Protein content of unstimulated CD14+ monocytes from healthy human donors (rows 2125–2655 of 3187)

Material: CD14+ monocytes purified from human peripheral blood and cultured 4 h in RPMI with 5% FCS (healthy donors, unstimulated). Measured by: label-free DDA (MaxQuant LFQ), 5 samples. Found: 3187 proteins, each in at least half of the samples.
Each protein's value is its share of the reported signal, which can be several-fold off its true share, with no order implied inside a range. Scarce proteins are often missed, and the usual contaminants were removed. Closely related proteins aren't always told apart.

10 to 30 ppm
A0A0G2JPR5; ACO1 (Cytoplasmic aconitate hydratase); ACSL3 (Fatty acid CoA ligase Acsl3); ACSS1 (Acetyl-coenzyme A synthetase 2-like, mitochondrial); ADAP1 (Arf-GAP with dual PH domain-containing protein 1); ALDH1B1 (Aldehyde dehydrogenase X, mitochondrial); ANO6 (Anoctamin-6); AP2A2 (AP-2 complex subunit alpha-2); AP3M1 (AP-3 complex subunit mu-1); ARFGEF1 (Brefeldin A-inhibited guanine nucleotide-exchange protein 1); ARGLU1 (Arginine and glutamate-rich protein 1); ARHGEF7 (Rho guanine nucleotide exchange factor 7); ARL6IP6 (ADP-ribosylation factor-like protein 6-interacting protein 6); ASPSCR1 (Tether containing UBX domain for GLUT4); ATP6V0A1 (V-type proton ATPase 116 kDa subunit a 1); ATXN3 (Ataxin-3); BAG5 (BAG family molecular chaperone regulator 5).
BCAT2 (Branched-chain-amino-acid aminotransferase, mitochondrial); BCCIP (BRCA2 and CDKN1A-interacting protein); BLMH (Bleomycin hydrolase); BLOC1S2 (Biogenesis of lysosome-related organelles complex 1 subunit 2); BOD1L1 (Biorientation of chromosomes in cell division protein 1-like 1); BRD3 (Bromodomain-containing protein 3); CCDC9 (Coiled-coil domain-containing protein 9); CD93 (Complement component C1q receptor); CDC40 (Pre-mRNA-processing factor 17); CDC42SE2 (CDC42 small effector protein 2); CDKN1A (Cyclin-dependent kinase inhibitor 1); CDKN1B (Cyclin-dependent kinase inhibitor 1B); CDS2 (Phosphatidate cytidylyltransferase 2); CEP170 (Centrosomal protein of 170 kDa); CHMP2B (Charged multivesicular body protein 2b); CHORDC1 (Cysteine and histidine-rich domain-containing protein 1); CHRAC1 (Chromatin accessibility complex protein 1).
CIAPIN1 (Anamorsin); CISD2 (CDGSH iron-sulfur domain-containing protein 2); CNBP (CCHC-type zinc finger nucleic acid binding protein); CNOT3 (CCR4-NOT transcription complex subunit 3); COA6 (Cytochrome c oxidase assembly factor 6 homolog); COASY (Bifunctional coenzyme A synthase); COMMD10 (COMM domain-containing protein 10); COPS7B (COP9 signalosome complex subunit 7b); CRAT (Carnitine O-acetyltransferase); CSF2RA (Granulocyte-macrophage colony-stimulating factor receptor subunit alpha); CSNK2A2 (Casein kinase II subunit alpha'); CTNNA1 (Catenin alpha-1); CTNND1 (Catenin delta-1); CWF19L1 (CWF19-like protein 1); DDAH2 (Putative hydrolase DDAH2); DGKZ (Diacylglycerol kinase zeta); DIDO1 (Death-inducer obliterator 1).
DNASE2 (Deoxyribonuclease-2-alpha); DYNLL2 (Dynein light chain 2, cytoplasmic); EEF1E1 (Eukaryotic translation elongation factor 1 epsilon-1); EIF2B4 (Translation initiation factor eIF2B subunit delta); EIF4A2 (Eukaryotic initiation factor 4A-II); FADD (FAS-associated death domain protein); FAF2 (FAS-associated factor 2); FAHD1 (Oxaloacetate tautomerase FAHD1, mitochondrial); FGD2 (FYVE, RhoGEF and PH domain-containing protein 2); FHOD1 (FH1/FH2 domain-containing protein 1); FN1 (Fibronectin); FPR1 (fMet-Leu-Phe receptor); FYCO1 (FYVE and coiled-coil domain-containing protein 1); GATD1 (Glutamine amidotransferase-like class 1 domain-containing protein 1); GBP4 (Guanylate-binding protein 4); GFUS (GDP-L-fucose synthase); GGA1 (ADP-ribosylation factor-binding protein GGA1).
GIT1 (ARF GTPase-activating protein GIT1); GMDS (GDP-mannose 4,6 dehydratase); GMPR2 (GMP reductase 2); GOLGA2 (Golgin subfamily A member 2); GOLGA4 (Golgin subfamily A member 4); GOLGB1 (Golgin subfamily B member 1); GOT1 (Aspartate aminotransferase, cytoplasmic); GRAMD4 (GRAM domain-containing protein 4); GTF2E2 (Transcription initiation factor IIE subunit beta); GTPBP1 (GTP-binding protein 1); HAGH (Hydroxyacylglutathione hydrolase, mitochondrial); HBS1L (HBS1-like protein); HDHD2 (Haloacid dehalogenase-like hydrolase domain-containing protein 2); HEXIM1 (Protein HEXIM1); HIBADH (3-hydroxyisobutyrate dehydrogenase, mitochondrial); HIBCH (3-hydroxyisobutyryl-CoA hydrolase, mitochondrial); HOMER3 (Homer protein homolog 3).
IGF2BP2 (Insulin-like growth factor 2 mRNA-binding protein 2); IL1B (Interleukin-1 beta); IL1RN (Interleukin-1 receptor antagonist protein); IMPA1 (Inositol monophosphatase 1); IPO9 (Importin-9); IRAK3 (Interleukin-1 receptor-associated kinase 3); ISOC2 (Isochorismatase domain-containing protein 2); IVD (Isovaleryl-CoA dehydrogenase, mitochondrial); KDM3B (Lysine-specific demethylase 3B); KPNA3 (Importin subunit alpha-4); KRAS (GTPase KRas); KYAT3 (Kynurenine--oxoglutarate transaminase 3); LHPP (Phospholysine phosphohistidine inorganic pyrophosphate phosphatase); LILRB1 (Leukocyte immunoglobulin-like receptor subfamily B member 1); LILRB4 (Leukocyte immunoglobulin like receptor B4); LSM2 (U6 snRNA-associated Sm-like protein LSm2); MAPKAPK2 (MAP kinase-activated protein kinase 2).
MARCKSL1 (MARCKS-related protein); MBOAT7 (Membrane-bound acylglycerophosphatidylinositol O-acyltransferase MBOAT7); MCCC2 (Methylcrotonoyl-CoA carboxylase beta chain, mitochondrial); MCM2 (DNA replication licensing factor MCM2); METAP1 (Methionine aminopeptidase 1); MICOS13 (MICOS complex subunit MIC13); MPP1 (55 kDa erythrocyte membrane protein); MX2 (Interferon-induced GTP-binding protein Mx2); NAGA (Alpha-N-acetylgalactosaminidase); NCBP2 (Nuclear cap-binding protein subunit 2); NCKAP1L (Nck-associated protein 1-like); NCSTN (Nicastrin); NDE1 (Nuclear distribution protein nudE homolog 1); NDUFA8 (NADH dehydrogenase [ubiquinone] 1 alpha subcomplex subunit 8); NDUFB6 (NADH dehydrogenase [ubiquinone] 1 beta subcomplex subunit 6); NDUFC2/NDUFC2-KCTD14 (NADH dehydrogenase [ubiquinone] 1 subunit C2); NENF (Neudesin).
NFKBIE (NF-kappa-B inhibitor epsilon); NIPSNAP3A (Protein NipSnap homolog 3A); NIT1 (Deaminated glutathione amidase); NOP10 (H/ACA ribonucleoprotein complex subunit 3); NQO2 (Ribosyldihydronicotinamide dehydrogenase [quinone]); NRBP1 (Nuclear receptor-binding protein); NUBP1 (Cytosolic Fe-S cluster assembly factor NUBP1); NUDCD2 (NudC domain-containing protein 2); OAS2 (2'-5'-oligoadenylate synthase 2); OAS3 (2'-5'-oligoadenylate synthase 3); OGT (UDP-N-acetylglucosamine--peptide N-acetylglucosaminyltransferase 110 kDa subunit); OSBP (Oxysterol-binding protein 1); OTULIN (Ubiquitin thioesterase otulin); OXSR1 (Serine/threonine-protein kinase OSR1); PACS1 (Phosphofurin acidic cluster sorting protein 1); PARP14 (Protein mono-ADP-ribosyltransferase PARP14); PDIA5 (Protein disulfide-isomerase A5).
PI4K2A (Phosphatidylinositol 4-kinase type 2-alpha); PLOD3 (Multifunctional procollagen lysine hydroxylase and glycosyltransferase LH3); PMPCA (Mitochondrial-processing peptidase subunit alpha); POLR2I (DNA-directed RNA polymerase II subunit RPB9); PPIE (Peptidyl-prolyl cis-trans isomerase E); PPIL3 (Peptidyl-prolyl cis-trans isomerase-like 3); PPIP5K2 (Inositol hexakisphosphate and diphosphoinositol-pentakisphosphate kinase 2); PPP1R12C (Protein phosphatase 1 regulatory subunit 12C); PPP2R2A (Serine/threonine-protein phosphatase 2A 55 kDa regulatory subunit B alpha isoform); PPP2R5D (Serine/threonine-protein phosphatase 2A 56 kDa regulatory subunit delta isoform); PPP4C (Serine/threonine-protein phosphatase 4 catalytic subunit); PREB (Guanine nucleotide-exchange factor SEC12); PRKCA (Protein kinase C alpha type); PTPN23 (Tyrosine-protein phosphatase non-receptor type 23); RAB35 (Ras-related protein Rab-35); RAP1GAP2 (Rap1 GTPase-activating protein 2); RBM22 (Pre-mRNA-splicing factor RBM22).
RBP7 (Retinoid-binding protein 7); RCOR1 (REST corepressor 1); REL (Proto-oncogene c-Rel); RETN (Resistin); RHOT2 (Mitochondrial Rho GTPase 2); RILPL2 (RILP-like protein 2); RNF20 (E3 ubiquitin-protein ligase BRE1A); ROCK2 (Rho-associated protein kinase 2); RPS4Y1 (Small ribosomal subunit protein eS4, Y isoform 1); SCRIB (Protein scribble homolog); SEC62 (Translocation protein SEC62); SEC63 (Translocation protein SEC63 homolog); SETD3 (Actin-histidine N-methyltransferase); SHC1 (SHC-transforming protein 1); SLC1A5 (Neutral amino acid transporter B(0)); SMARCA4 (SWI/SNF-related matrix-associated actin-dependent regulator of chromatin subfamily A member 4); SMARCC1 (SWI/SNF complex subunit SMARCC1).
SMC2 (Structural maintenance of chromosomes protein 2); SMS (Spermine synthase); SNAPIN (SNARE-associated protein Snapin); SOAT1 (Sterol O-acyltransferase 1); SP3 (Transcription factor Sp3); SPART (Spartin); SREK1 (Splicing regulatory glutamine/lysine-rich protein 1); STAM (Signal transducing adapter molecule 1); STX10 (Syntaxin-10); STX8 (Syntaxin-8); SZRD1 (SUZ RNA-binding domain-containing); TACC1 (Transforming acidic coiled-coil-containing protein 1); TAF10 (Transcription initiation factor TFIID subunit 10); TAP2 (Antigen peptide transporter 2); TBL1XR1 (F-box-like/WD repeat-containing protein TBL1XR1); TBL2 (Transducin beta-like protein 2); TFEB (Transcription factor EB).
TIAM1 (Rho guanine nucleotide exchange factor TIAM1); TICAM2/TMED7 (TIR domain-containing adapter molecule 2); TIMM50 (Mitochondrial import inner membrane translocase subunit TIM50); TIPRL (TIP41-like protein); TMED2 (Transmembrane emp24 domain-containing protein 2); TMED8 (Protein TMED8); TNFRSF1B (Tumor necrosis factor receptor superfamily member 1B); TOMM34 (Mitochondrial import receptor subunit TOM34); TPPP3 (Tubulin polymerization-promoting protein family member 3); TRADD (Tumor necrosis factor receptor type 1-associated DEATH domain protein); TRAP1 (Heat shock protein 75 kDa, mitochondrial); TTC9C (Tetratricopeptide repeat protein 9C); TTF2 (Transcription termination factor 2); TXLNA (Alpha-taxilin); TXNRD2 (Thioredoxin reductase 2, mitochondrial); UCHL5 (Ubiquitin carboxyl-terminal hydrolase isozyme L5); UFD1 (Ubiquitin recognition factor in ER-associated degradation protein 1).
UNC45A (Protein unc-45 homolog A); UQCRQ (Cytochrome b-c1 complex subunit 8); USP10 (Ubiquitin carboxyl-terminal hydrolase 10); USP8 (Ubiquitin carboxyl-terminal hydrolase 8); VAMP2 (Vesicle-associated membrane protein 2); VPS16 (Vacuolar protein sorting-associated protein 16 homolog); VPS25 (Vacuolar protein-sorting-associated protein 25); VPS29 (Vacuolar protein sorting-associated protein 29); VPS33A (Vacuolar protein sorting-associated protein 33A); VPS35L (VPS35 endosomal protein-sorting factor-like); VTI1A (Vesicle transport through interaction with t-SNAREs homolog 1A); WDR44 (WD repeat-containing protein 44); YY1 (Transcriptional repressor protein YY1); ZEB2 (Zinc finger E-box-binding homeobox 2); ZFP36 (mRNA decay activator protein ZFP36); ZFR (Zinc finger RNA-binding protein); ZNF326 (DBIRD complex subunit ZNF326).
ZPR1 (Zinc finger protein ZPR1); ZRANB2 (Zinc finger Ran-binding domain-containing protein 2).

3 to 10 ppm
Abce1 (ATP-binding cassette sub-family E member 1); ACAP1 (Arf-GAP with coiled-coil, ANK repeat and PH domain-containing protein 1); ACBD5 (Acyl-CoA-binding domain-containing protein 5); ACOT1/ACOT2 (Acyl-coenzyme A thioesterase 1); ACOT13 (Acyl-coenzyme A thioesterase 13); ACOX1 (Peroxisomal acyl-coenzyme A oxidase 1); ACSF2 (Medium-chain acyl-CoA ligase ACSF2, mitochondrial); ACTR10 (Actin-related protein 10); ACTR1B (Beta-centractin); ADNP (Activity-dependent neuroprotector homeobox protein); AGO1/AGO3/AGO4 (Protein argonaute-1); AHCTF1 (Protein ELYS); AP1G1 (AP-1 complex subunit gamma-1); AP3B1 (AP-3 complex subunit beta-1); APIP (Methylthioribulose-1-phosphate dehydratase); ARF6 (ADP-ribosylation factor 6); ARL6IP4 (ADP-ribosylation factor-like protein 6-interacting protein 4); ARMT1 (Damage-control phosphatase ARMT1); ARPP19 (cAMP-regulated phosphoprotein 19).
ASH2L (Set1/Ash2 histone methyltransferase complex subunit ASH2); ASL (Argininosuccinate lyase); ATAD2B (ATPase family AAA domain-containing protein 2B); ATP6V1F (V-type proton ATPase subunit F); AUP1 (Lipid droplet-regulating VLDL assembly factor AUP1); BABAM2 (BRISC and BRCA1-A complex member 2); BAG1 (BAG family molecular chaperone regulator 1); BAK1 (Bcl-2 homologous antagonist/killer); BCL10 (B-cell lymphoma/leukemia 10); BLOC1S3 (Biogenesis of lysosome-related organelles complex 1 subunit 3); BLOC1S4 (Biogenesis of lysosome-related organelles complex 1 subunit 4); BORCS5 (BLOC-1-related complex subunit 5); BPNT1 (3'(2'),5'-bisphosphate nucleotidase 1); BST2 (Bone marrow stromal antigen 2); C5AR1 (C5a anaphylatoxin chemotactic receptor 1); C9orf78 (Splicing factor C9orf78); CAAP1 (Caspase activity and apoptosis inhibitor 1); CAMK2D (Calcium/calmodulin-dependent protein kinase type II subunit delta); CC2D1A (Coiled-coil and C2 domain-containing protein 1A).
CCDC50 (Coiled-coil domain-containing protein 50); CD163 (Scavenger receptor cysteine-rich type 1 protein M130); CDK5 (Cyclin-dependent kinase 5); CERS2 (Ceramide synthase 2); CETN2 (Centrin-2); CIAO2A (Cytosolic iron-sulfur assembly component 2A); CLPB (Mitochondrial disaggregase); CLU (Clusterin); COL6A1 (Collagen alpha-1(VI) chain); COMMD6 (COMM domain-containing protein 6); COX20 (Cytochrome c oxidase assembly protein COX20, mitochondrial); COX7A2L (Cytochrome c oxidase subunit 7A2-like, mitochondrial); CPSF2 (Cleavage and polyadenylation specificity factor subunit 2); CRK (Adapter molecule crk); CSTF3 (Cleavage stimulation factor subunit 3); CTPS1 (CTP synthase 1); CUL3 (Cullin-3); DARS2 (Aspartate--tRNA ligase, mitochondrial); DBT (Lipoamide acyltransferase component of branched-chain alpha-keto acid dehydrogenase complex, mitochondrial).
DCTN3 (Dynactin subunit 3); DCTN6 (Dynactin subunit 6); DDX3Y (ATP-dependent RNA helicase DDX3Y); DERPC (Decreased expression in renal and prostate cancer protein); DGLUCY (D-glutamate cyclase, mitochondrial); DHRS4 (Dehydrogenase/reductase SDR family member 4); DNAJC19 (Mitochondrial import inner membrane translocase subunit TIM14); DNTTIP1 (Deoxynucleotidyltransferase terminal-interacting protein 1); DPP7 (Dipeptidyl peptidase 2); DPP9 (Dipeptidyl peptidase 9); DRG1 (Developmentally-regulated GTP-binding protein 1); DST (Dystonin); EBNA1BP2 (Probable rRNA-processing protein EBP2); EFL1 (Elongation factor-like GTPase 1); EIF3M (Eukaryotic translation initiation factor 3 subunit M); EIF4EBP2 (Eukaryotic translation initiation factor 4E-binding protein 2); EMC2 (ER membrane protein complex subunit 2); EMC7 (Endoplasmic reticulum membrane protein complex subunit 7); EMILIN2 (EMILIN-2).
EML3 (Echinoderm microtubule-associated protein-like 3); EP400 (E1A-binding protein p400); EPHX1 (Epoxide hydrolase 1); ERBIN (Erbin); EXOSC10 (Exosome complex component 10); FAHD2A/FAHD2B (Oxaloacetate tautomerase FAHD2A, mitochondrial); FAM136A (Protein FAM136A); FKBP8 (Peptidyl-prolyl cis-trans isomerase FKBP8); FOXK1 (Forkhead box protein K1); FRG1 (Protein FRG1); FYN (Tyrosine-protein kinase Fyn); GADD45GIP1 (Large ribosomal subunit protein mL64); GALM (Galactose mutarotase); GALT (Galactose-1-phosphate uridylyltransferase); GATAD2B (Transcriptional repressor p66-beta); GCHFR (GTP cyclohydrolase 1 feedback regulatory protein); GDAP2 (Ganglioside-induced differentiation-associated protein 2); GLS (Glutaminase kidney isoform, mitochondrial); GLTP (Glycolipid transfer protein).
GP1BB (Platelet glycoprotein Ib beta chain); GPAT3 (Glycerol-3-phosphate acyltransferase 3); GRSF1 (G-rich sequence factor 1); GSK3A (Glycogen synthase kinase-3 alpha); GSTZ1 (Maleylacetoacetate isomerase); GYS1 (Glycogen [starch] synthase, muscle); HECTD3 (E3 ubiquitin-protein ligase HECTD3); HSBP1 (Heat shock factor-binding protein 1); HYPK (Huntingtin-interacting protein K); IGF2BP3/IGF2BP1 (Insulin-like growth factor 2 mRNA-binding protein 3); ILKAP (Integrin-linked kinase-associated serine/threonine phosphatase 2C); IMPA2 (Inositol monophosphatase 2); IRAG2 (Inositol 1,4,5-triphosphate receptor associated 2); IRAK4 (Interleukin-1 receptor-associated kinase 4); IRGQ (Immunity-related GTPase family Q protein); ISY1 (Pre-mRNA-splicing factor ISY1 homolog); ITCH (E3 ubiquitin-protein ligase Itchy homolog); ITPK1 (Inositol-tetrakisphosphate 1-kinase); IWS1 (Protein IWS1 homolog).
JUND (Transcription factor JunD); KCMF1 (E3 ubiquitin-protein ligase KCMF1); KIF2A (Kinesin-like protein KIF2A); LAGE3 (EKC/KEOPS complex subunit LAGE3); LAIR1 (Leukocyte-associated immunoglobulin-like receptor 1); LAMP2 (Lysosome-associated membrane glycoprotein 2); LNPK (Endoplasmic reticulum junction formation protein lunapark); LPCAT1 (Lysophosphatidylcholine acyltransferase 1); LPGAT1 (Acyl-CoA:lysophosphatidylglycerol acyltransferase 1); LRRFIP2 (Leucine-rich repeat flightless-interacting protein 2); LYST (Lysosomal-trafficking regulator); MAFG (Transcription factor MafG); MAGT1 (Dolichyl-diphosphooligosaccharide--protein glycosyltransferase subunit MAGT1); MBP (Myelin basic protein); METTL26 (Methyltransferase-like 26); MINDY1 (Ubiquitin carboxyl-terminal hydrolase MINDY-1); MKKS (Alternative protein MKKS); MPI (Mannose-6-phosphate isomerase); MRI1 (Methylthioribose-1-phosphate isomerase).
MRPL13 (Large ribosomal subunit protein uL13m); MRPL4 (Large ribosomal subunit protein uL4m); MRPL44 (Large ribosomal subunit protein mL44); MRPL49 (Large ribosomal subunit protein mL49); MRPL50 (Large ribosomal subunit protein mL50); MRPL55 (Large ribosomal subunit protein mL55); MRPS30 (Large ribosomal subunit protein mL65); MRPS31 (Small ribosomal subunit protein mS31); MRPS5 (Small ribosomal subunit protein uS5m); MRPS7 (Small ribosomal subunit protein uS7m); MRPS9 (Small ribosomal subunit protein uS9m); MSH2 (DNA mismatch repair protein Msh2); MTMR3 (Phosphatidylinositol-3,5-bisphosphate 3-phosphatase MTMR3); MTMR6 (Phosphatidylinositol-3,5-bisphosphate 3-phosphatase MTMR6); MYD88 (Myeloid differentiation primary response protein MyD88); NAA10 (N-alpha-acetyltransferase 10); NAAA (N-acylethanolamine-hydrolyzing acid amidase); NAT10 (RNA cytidine acetyltransferase); NCK1 (SH2/SH3 adapter protein NCK1).
NCOA5 (Nuclear receptor coactivator 5); NDRG3 (Protein NDRG3); NDUFA12 (NADH dehydrogenase [ubiquinone] 1 alpha subcomplex subunit 12); NDUFB11 (NADH dehydrogenase [ubiquinone] 1 beta subcomplex subunit 11, mitochondrial); NEDD8-MDP1 (Magnesium-dependent phosphatase 1); NEMF (Ribosome quality control complex subunit NEMF); NFYA (Nuclear transcription factor Y subunit alpha); NIF3L1 (NIF3-like protein 1); NIPBL (Nipped-B-like protein); NIPSNAP1 (Protein NipSnap homolog 1); NME3 (Nucleoside diphosphate kinase 3); NOLC1 (Nucleolar and coiled-body phosphoprotein 1); NR3C1 (Glucocorticoid receptor); NRBF2 (Nuclear receptor-binding factor 2); NSDHL (Sterol-4-alpha-carboxylate 3-dehydrogenase, decarboxylating); NUP133 (Nuclear pore complex protein Nup133); NXF1 (Nuclear RNA export factor 1); ORMDL1/ORMDL2 (ORM1-like protein 1); OSBPL11 (Oxysterol-binding protein-related protein 11).
OSBPL9 (Oxysterol-binding protein-related protein 9); OTULINL (Inactive ubiquitin thioesterase OTULINL); OVCA2 (Esterase OVCA2); OXSM (3-oxoacyl-[acyl-carrier-protein] synthase, mitochondrial); PABPC4 (Polyadenylate-binding protein 4); PBRM1 (Protein polybromo-1); PCCA (Propionyl-CoA carboxylase alpha chain, mitochondrial); PDE12 (2',5'-phosphodiesterase 12); PDP1 ([Pyruvate dehydrogenase [acetyl-transferring]]-phosphatase 1, mitochondrial); PEX19 (Peroxisomal biogenesis factor 19); PGAM5 (Serine/threonine-protein phosphatase PGAM5, mitochondrial); PIH1D1 (PIH1 domain-containing protein 1); PIK3R4 (Phosphoinositide 3-kinase regulatory subunit 4); PLCB3 (1-phosphatidylinositol 4,5-bisphosphate phosphodiesterase beta-3); PLD4 (5'-3' exonuclease PLD4); PMPCB (Mitochondrial-processing peptidase subunit beta); PNKD (Probable thioesterase PNKD); POLR1C (DNA-directed RNA polymerases I and III subunit RPAC1); POLR2D (DNA-directed RNA polymerase II subunit RPB4).
POLR2J/POLR2J3/POLR2J2 (DNA-directed RNA polymerase II subunit RPB11-a); PPIG (Peptidyl-prolyl cis-trans isomerase G); PPIH (Peptidyl-prolyl cis-trans isomerase H); PPP1R11 (E3 ubiquitin-protein ligase PPP1R11); PPP4R1 (Serine/threonine-protein phosphatase 4 regulatory subunit 1); PPP4R2 (Serine/threonine-protein phosphatase 4 regulatory subunit 2); PPP6R3 (Serine/threonine-protein phosphatase 6 regulatory subunit 3); PRCC (Proline-rich protein PRCC); PRCP (Lysosomal Pro-X carboxypeptidase); PRKAR2B (cAMP-dependent protein kinase type II-beta regulatory subunit); PRPF38A (Pre-mRNA-splicing factor 38A); PRPF38B (Pre-mRNA-splicing factor 38B); PRPS2 (Ribose-phosphate pyrophosphokinase 2); PSMB3 (Proteasome subunit beta type-3); PSME3IP1 (PSME3-interacting protein); RAB18 (Ras-related protein Rab-18); RAB9A (Ras-related protein Rab-9A); RABGAP1 (Rab GTPase-activating protein 1); RALA (Ras-related protein Ral-A).
RAMAC (RNA guanine-N7 methyltransferase activating subunit); RBM7 (RNA-binding protein 7); RBMS1 (RNA-binding motif, single-stranded-interacting protein 1); RDH11 (Retinol dehydrogenase 11); REPS1 (RalBP1-associated Eps domain-containing protein 1); RETREG2 (Reticulophagy regulator 2); RHEB (GTP-binding protein Rheb); RNF13 (E3 ubiquitin-protein ligase RNF13); RNMT (mRNA cap guanine-N(7) methyltransferase); RPS6KA4 (Ribosomal protein S6 kinase alpha-4); RRP12 (RRP12-like protein); RRS1 (Ribosome biogenesis regulatory protein homolog); RSF1 (Remodeling and spacing factor 1); RSRC2 (Arginine/serine-rich coiled-coil protein 2); RTF1 (RNA polymerase-associated protein RTF1 homolog); RTF2 (Replication termination factor 2); SAP30BP (SAP30-binding protein); SCAMP1 (Secretory carrier-associated membrane protein 1); SCN9A (Sodium channel protein type 9 subunit alpha).
SCYL1 (N-terminal kinase-like protein); SEL1L (Protein sel-1 homolog 1); SELENOO (Protein adenylyltransferase SelO, mitochondrial); SGTB (Small glutamine-rich tetratricopeptide repeat-containing protein beta); SIGLEC5 (Sialic acid-binding Ig-like lectin 5); SKIC8 (Superkiller complex protein 8); SLC12A9 (Solute carrier family 12 member 9); SLC25A1 (Tricarboxylate transport protein, mitochondrial); SLC25A12 (Electrogenic aspartate/glutamate antiporter SLC25A12, mitochondrial); SLC25A13 (Electrogenic aspartate/glutamate antiporter SLC25A13, mitochondrial); SLC27A1 (Long-chain fatty acid transport protein 1); SLC35A4 (SLC35A4 upstream open reading frame protein); SLC4A1AP (Kanadaptin); SLC4A2 (Anion exchange protein 2); SLC9A9 (Sodium/hydrogen exchanger 9); SMARCB1 (SWI/SNF-related matrix-associated actin-dependent regulator of chromatin subfamily B member 1); SPAG7 (Sperm-associated antigen 7); SPAG9 (C-Jun-amino-terminal kinase-interacting protein 4); SPAST (Spastin).
SRA1 (Steroid receptor RNA activator 1); SRP19 (Signal recognition particle 19 kDa protein); SRPK2 (SRSF protein kinase 2); SS18 (Protein SSXT); STAG2 (Cohesin subunit SA-2); STK17B (Serine/threonine-protein kinase 17B); STRN4 (Striatin-4); STX3 (Syntaxin-3); STX5 (Syntaxin-5); STX6 (Syntaxin-6); SUMF1 (Formylglycine-generating enzyme); SUMO4 (Small ubiquitin-related modifier 4); SYAP1 (Synapse-associated protein 1); TBC1D1 (TBC1 domain family member 1); TBC1D22A (TBC1 domain family member 22A); TBC1D9B (TBC1 domain family member 9B); TFCP2 (Alpha-globin transcription factor CP2); TGFB1 (Transforming growth factor beta-1 proprotein); TGOLN2 (Trans-Golgi network integral membrane protein 2).
TIA1 (Cytotoxic granule associated RNA binding protein TIA1); TIMM8A (Mitochondrial import inner membrane translocase subunit Tim8 A); TMA16 (Translation machinery-associated protein 16); TMEM30A (Cell cycle control protein 50A); TMX2 (Thioredoxin-related transmembrane protein 2); TNIP1 (TNFAIP3-interacting protein 1); TOX4 (TOX high mobility group box family member 4); TRA2A (Transformer-2 protein homolog alpha); TRAFD1 (TRAF-type zinc finger domain-containing protein 1); TRAPPC3 (Trafficking protein particle complex subunit 3); TRAPPC8 (Trafficking protein particle complex subunit 8); TRMT112 (Multifunctional methyltransferase subunit TRM112-like protein); TRPA1 (Transient receptor potential cation channel subfamily A member 1); TSTD1 (Thiosulfate:glutathione sulfurtransferase); UBA3 (NEDD8-activating enzyme E1 catalytic subunit); UBAP1 (Ubiquitin-associated protein 1); UBE2L6 (Ubiquitin/ISG15-conjugating enzyme E2 L6); UBQLN2 (Ubiquilin-2); UBXN6 (UBX domain-containing protein 6).
UBXN7 (UBX domain-containing protein 7); UMPS (Uridine 5'-monophosphate synthase); USF2 (Upstream stimulatory factor 2); VNN1 (Pantetheinase); VNN2 (Pantetheine hydrolase VNN2); VPS33B (Vacuolar protein sorting-associated protein 33B); VRK1 (Serine/threonine-protein kinase VRK1); WAC (WW domain-containing adapter protein with coiled-coil); WASHC3 (WASH complex subunit 3); WDFY4 (WD repeat- and FYVE domain-containing protein 4); WDR5 (WD repeat-containing protein 5); WDR70 (WD repeat-containing protein 70); WDR91 (WD repeat-containing protein 91); WNK1 (Serine/threonine-protein kinase WNK1); XAB2 (Pre-mRNA-splicing factor SYF1); XRCC1 (DNA repair protein XRCC1); YTHDC1 (YTH domain-containing protein 1); ZBTB8OS (Protein archease); ZC3H11A (Zinc finger CCCH domain-containing protein 11A).
ZC3H14 (Zinc finger CCCH domain-containing protein 14); ZNF787 (Zinc finger protein 787); ZW10 (Centromere/kinetochore protein zw10 homolog); ZZEF1 (Zinc finger ZZ-type and EF-hand domain-containing protein 1).